Drosophila melanogaster Ssl1 (General transcription factor IIH subunit)

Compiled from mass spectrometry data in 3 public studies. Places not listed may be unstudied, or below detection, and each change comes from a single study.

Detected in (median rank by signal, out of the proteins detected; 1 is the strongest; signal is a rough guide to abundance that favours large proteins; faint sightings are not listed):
- larva: #2800 of 5000 (1 study)
- prepupa: #4800 of 6900 (1 study)

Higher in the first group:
- P. entomophila infection (16 h) vs uninfected — dissected guts of adult male Drosophila melanogaster — quantified only in male 16 h infected (n=5)

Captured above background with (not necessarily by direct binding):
- H2A.Z-FlagHA pull-down vs control pull-down — anti-FLAG pull-downs from Drosophila melanogaster ovaries — quantified only in H2A.Z bait (n=3)